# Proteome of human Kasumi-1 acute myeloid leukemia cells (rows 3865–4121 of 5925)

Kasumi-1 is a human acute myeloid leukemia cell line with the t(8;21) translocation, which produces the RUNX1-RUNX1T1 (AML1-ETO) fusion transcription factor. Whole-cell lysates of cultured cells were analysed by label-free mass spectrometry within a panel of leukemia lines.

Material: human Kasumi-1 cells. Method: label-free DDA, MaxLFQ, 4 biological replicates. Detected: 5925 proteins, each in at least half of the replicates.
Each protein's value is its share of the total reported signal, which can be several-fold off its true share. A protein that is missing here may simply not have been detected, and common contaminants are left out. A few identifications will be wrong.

SSBP3: 16 ppm; SDE2: 16 ppm; CLN6: 16 ppm; RBIS: 16 ppm; MMTAG2: 16 ppm; HTATIP2: 16 ppm; SCD: 16 ppm; CAPN2: 16 ppm; LDAH: 16 ppm; MPHOSPH8: 16 ppm; CCNL1: 16 ppm; HIP1R: 16 ppm; BCL11A: 16 ppm; MKRN2: 16 ppm; PAIP2: 16 ppm; NDUFB3: 16 ppm; FADS1: 16 ppm; PHKA2: 16 ppm; NGLY1: 16 ppm; UBFD1: 16 ppm; XXYLT1: 16 ppm; ABCC1: 16 ppm.
NTMT1: 16 ppm; CBX2: 16 ppm; DNAJC1: 16 ppm; KHNYN: 16 ppm; FIBP: 16 ppm; VSIG4: 16 ppm; CHEK1: 16 ppm; ZC3H8: 16 ppm; PPOX: 16 ppm; STRIP1: 16 ppm; NFKBIE: 16 ppm; CCDC91: 16 ppm; RALGAPB: 16 ppm; GDE1: 16 ppm; ANAPC4: 16 ppm; MLST8: 16 ppm; CHMP4A: 16 ppm; PSMB8: 16 ppm; TMEM70: 16 ppm; CEP85: 16 ppm; NUDT4: 16 ppm; TFB1M: 16 ppm.
TMEM209: 16 ppm; MED8: 16 ppm; UQCC2: 16 ppm; UBE2L6: 16 ppm; CARD8: 16 ppm; DIPK2A: 16 ppm; FER: 16 ppm; MRPS24: 16 ppm; CREBBP: 16 ppm; CFAP298: 16 ppm; ZCCHC17: 16 ppm; PRTFDC1: 16 ppm; NSRP1: 16 ppm; SLC38A5: 16 ppm; KIF13B: 16 ppm; KLHDC4: 16 ppm; PRORP: 16 ppm; BCL2: 16 ppm; PNISR: 16 ppm; TLR2: 16 ppm; WIPI2: 16 ppm; TBC1D2: 16 ppm, detected in 2 of 4.
REL: 16 ppm; DHTKD1: 16 ppm; TIMM29: 16 ppm; ECE2: 16 ppm; ADO: 16 ppm; TRAPPC11: 16 ppm; ASCC1: 15 ppm; HSPA13: 15 ppm; ZCCHC3: 15 ppm; PSEN1: 15 ppm; LLPH: 15 ppm; RAB8B: 15 ppm; SMAD2: 15 ppm; GADD45GIP1: 15 ppm; MIER1: 15 ppm; TAMM41: 15 ppm; NMNAT3: 15 ppm; PDXP: 15 ppm; MRPL2: 15 ppm; TTK: 15 ppm; BLOC1S5: 15 ppm; ABHD16A: 15 ppm.
BMP2K: 15 ppm; METTL2B/METTL2A: 15 ppm; MRPL16: 15 ppm; SNX18: 15 ppm; ENO2: 15 ppm; CCDC50: 15 ppm; RAB43: 15 ppm; TAF5: 15 ppm; PURA: 15 ppm; EFR3A: 15 ppm; ERAP2: 15 ppm; TRUB1: 15 ppm; MAP3K3: 15 ppm, detected in 3 of 4; GOLGA5: 15 ppm; MAP2K4: 15 ppm; LRSAM1: 15 ppm; ALAD: 15 ppm; EMC3: 15 ppm; PREX1: 15 ppm; DNAJC12: 15 ppm; GATD1: 15 ppm; PLEKHA2: 15 ppm.
OPA3: 15 ppm; GSTM2: 15 ppm; GK/GK3: 15 ppm; UBE2R2: 15 ppm; CTDSPL2: 15 ppm; PCGF6: 15 ppm; TMEM41A: 15 ppm, detected in 3 of 4; TCF12: 15 ppm; AIF1L: 15 ppm; CLP1: 15 ppm; CFD: 15 ppm; TRH: 15 ppm; INTS11: 15 ppm; RUFY3: 15 ppm; PRKAB1: 15 ppm; SMG7: 15 ppm; DST: 15 ppm; DENND1C: 15 ppm; SMARCD1: 15 ppm; TMEM256: 15 ppm; RNF123: 15 ppm, detected in 3 of 4; DLGAP5: 15 ppm.
KATNA1: 15 ppm; MRPS11: 15 ppm; POLG: 15 ppm; SCAP: 15 ppm; KDM3A: 15 ppm; BRPF1: 15 ppm; TCF20: 15 ppm; GLE1: 15 ppm; SIRT2: 15 ppm; TMEM205: 15 ppm; MT-ND5: 15 ppm; UBAC2: 15 ppm; CDC34: 15 ppm; ATP8A1: 15 ppm; HSP90AB4P: 15 ppm; MCAT: 15 ppm; CCNA2: 15 ppm; ARL2BP: 15 ppm; TUBA8: 15 ppm; PISD: 15 ppm; NIT1: 15 ppm; PATZ1: 15 ppm.
FAM210A: 15 ppm; CYBC1: 15 ppm; CIB1: 15 ppm; CBFA2T2: 15 ppm, detected in 2 of 4; MRPL24: 15 ppm; VMP1: 15 ppm; QRSL1: 15 ppm; TCF3: 15 ppm; DYNLT1: 15 ppm; PAXIP1: 15 ppm; CBFA2T3: 15 ppm; DENND4A: 15 ppm; ACOT8: 15 ppm; MAX: 15 ppm; RIDA: 15 ppm; CBLL1: 14 ppm; ATAD2B: 14 ppm; RNASE2: 14 ppm; URM1: 14 ppm; NUDT16L1: 14 ppm; SCRN2: 14 ppm; ZNF516: 14 ppm.
EMP3: 14 ppm; GINS4: 14 ppm; PNKD: 14 ppm; DERPC: 14 ppm; JAK1: 14 ppm; SETDB1: 14 ppm; RAMAC: 14 ppm; UFSP2: 14 ppm; HECTD4: 14 ppm, detected in 3 of 4; VAMP3: 14 ppm; MRPL20: 14 ppm; NUB1: 14 ppm; SYF2: 14 ppm; WDR6: 14 ppm; ERI3: 14 ppm; GRAMD1A: 14 ppm; TTI2: 14 ppm; ALG3: 14 ppm; MTM1: 14 ppm; PURB: 14 ppm; TRIAP1: 14 ppm; STX8: 14 ppm.
MIF4GD: 14 ppm; CLK3: 14 ppm; POLR3A: 14 ppm; LIN28B: 14 ppm; OXR1: 14 ppm; COMMD1: 14 ppm; TTC17: 14 ppm; ACSS2: 14 ppm; DCP2: 14 ppm; MEN1: 14 ppm; FAM118B: 14 ppm; TMEM161A: 14 ppm; B3GAT3: 14 ppm; GATB: 14 ppm; TGFB1: 14 ppm; ROMO1: 14 ppm, detected in 3 of 4; CARMIL2: 14 ppm; SNX9: 14 ppm; EMILIN2: 14 ppm; FASTKD2: 14 ppm; MTNAP1: 14 ppm; LRRC8D: 14 ppm.
SNX17: 14 ppm; PGGT1B: 14 ppm; USE1: 14 ppm; RSRC2: 14 ppm; SYNE3: 14 ppm; TMEM63A: 14 ppm; TMEM263: 14 ppm; GCFC2: 14 ppm; BRD1: 14 ppm; PXMP2: 14 ppm; LXN: 14 ppm; NCF2: 14 ppm; MED24: 14 ppm; SNIP1: 14 ppm; WDR89: 14 ppm; DDHD2: 14 ppm; FUNDC2: 14 ppm; CEP55: 14 ppm; REEP4: 14 ppm; AKT2: 14 ppm; TIMM21: 14 ppm; HOMER1: 14 ppm.
USP25: 14 ppm; PCIF1: 14 ppm; BCS1L: 14 ppm; MED25: 14 ppm; ZNF281: 14 ppm; STX16: 14 ppm; CRACD: 14 ppm; CIAO2A: 14 ppm; RAD18: 14 ppm; MTIF2: 14 ppm; PLEKHF2: 14 ppm; ARIH2: 14 ppm; FCF1: 13 ppm; ARID4B: 13 ppm; STX17: 13 ppm.